Uncharacterized ABC transporter ATP-binding protein YknY (yknY), Bacillus subtilis

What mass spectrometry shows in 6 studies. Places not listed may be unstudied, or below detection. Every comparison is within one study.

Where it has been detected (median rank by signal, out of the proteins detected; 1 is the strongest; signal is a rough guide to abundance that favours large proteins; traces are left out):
• cultured cells [#1100 of 1800 (4 studies, 910 to 1100)]
• pellicle biofilm [#1600 of 2500 (1 study)]

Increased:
• 75 g/L surfactin (10 min) vs untreated — Bacillus subtilis strain 168 (KM0) cells grown in mineral salt medium — 1.5× (n=3)
• 3% ethanol (60 min) vs untreated — Bacillus subtilis PY79 wild-type cells — 2.5× (n=3)
• 3% ethanol (60 min) vs untreated, in stressosome deletion strain — Bacillus subtilis PY79 cells with clean deletion of rsbRA-rsbS and all other stressosome components — 3.9× (n=3)
• 3% ethanol (60 min) vs untreated, in rsbRA/rsbS stop-codon strain — Bacillus subtilis PY79 cells with stop codons in rsbRA and rsbS and deletion of other stressosome components — 3.1× (n=3)
• 20 h vs 8 h of biofilm growth — pellicle biofilm of Bacillus subtilis NCIB 3610 — 3× (n=3)
• 32 h vs 8 h of biofilm growth — pellicle biofilm of Bacillus subtilis NCIB 3610 — 3.6× (n=3)